# LOXL1, protein-lysine 6-oxidase in Equus caballus

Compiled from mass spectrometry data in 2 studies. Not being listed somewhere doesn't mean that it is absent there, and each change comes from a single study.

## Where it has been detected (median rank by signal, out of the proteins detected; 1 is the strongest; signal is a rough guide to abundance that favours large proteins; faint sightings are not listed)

- deep digital flexor tendon — no. 2500 of 3900 (1 study)

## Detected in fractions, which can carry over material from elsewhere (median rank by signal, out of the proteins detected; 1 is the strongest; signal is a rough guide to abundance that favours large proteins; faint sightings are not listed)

- myofibroblasts, culture medium — no. 79 of 610 (1 study)
- co-culture, culture medium — no. 130 of 600 (1 study)